## Cytochrome c4 (cc4) in Pseudomonas aeruginosa

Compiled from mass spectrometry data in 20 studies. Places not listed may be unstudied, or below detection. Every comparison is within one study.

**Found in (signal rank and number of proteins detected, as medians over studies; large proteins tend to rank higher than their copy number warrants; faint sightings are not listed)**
  cultured cells (Pseudomonas aeruginosa with Pseudomonas phage phiKZ)  rank 240 of 3300 (1 study)
  pellicle biofilm  rank 190 of 1800 (1 study)
  cultured cells  rank 470 of 2300 (15 studies, middle half 260 to 700)
  intracellular in epithelial cells (Pseudomonas aeruginosa with Homo sapiens)  rank 830 of 4200 (1 study)
  cultured cells (Pseudomonas aeruginosa with Pseudomonas phage WCHPA-P1)  rank 800 of 3400 (1 study)
  cultured cells (Pseudomonas aeruginosa with Achromobacter xylosoxidans)  rank 580 of 840 (1 study)

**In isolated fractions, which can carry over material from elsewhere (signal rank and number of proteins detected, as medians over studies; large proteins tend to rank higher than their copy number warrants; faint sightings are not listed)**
  cultured cells, membranes  rank 130 of 3600 (1 study)
  cultured cells, extracellular vesicles  rank 340 of 1200 (1 study)

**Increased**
  carbenicillin (4 h) vs untreated 4 h control, in Pseudomonas aeruginosa clinical isolate LESB58 grown in cation-adjusted Mueller-Hinton broth: 1.8-fold (n=4)

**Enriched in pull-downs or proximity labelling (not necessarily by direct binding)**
  heme probe IW02 vs DMSO, in probe-labelled, biotin-enriched proteins from Pseudomonas aeruginosa PAO1 cells: 13-fold (n=4)
  DXPS-ABP 1 adduct pull-down vs biotin control, in pull-downs from Pseudomonas aeruginosa PAO1 lysate with immobilized DXPS-ABP 1 adducts: 3-fold (n=3, technical repeats)